**Drosophila melanogaster Fnta (Farnesyl transferase alpha, isoform A)**

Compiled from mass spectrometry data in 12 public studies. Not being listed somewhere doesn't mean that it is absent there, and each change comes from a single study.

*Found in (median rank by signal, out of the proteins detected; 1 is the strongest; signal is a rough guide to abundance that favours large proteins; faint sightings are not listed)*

  prepupa	#930 of 6900 (1 study)
  S2R+ cells	#790 of 4200 (1 study)
  larva	#1100 of 5100 (2 studies, 820 to 1300)
  midgut	#980 of 1900 (2 studies, 840 to 1100)
  S2 cells (Drosophila melanogaster with Cricket paralysis virus)	#860 of 1400 (1 study)
  testis	#1800 of 5700 (1 study)
  S2 cells	#890 of 1400 (1 study)
  head	#2600 of 5300 (3 studies, 2400 to 3200)

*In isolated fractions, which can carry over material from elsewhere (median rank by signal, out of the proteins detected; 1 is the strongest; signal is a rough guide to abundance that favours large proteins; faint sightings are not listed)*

  L2-4 cells, cytoplasm	#700 of 3300 (1 study)

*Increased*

  dissected guts of adult female Drosophila melanogaster; P. entomophila infection (16 h) vs uninfected: 1.5× (n=5)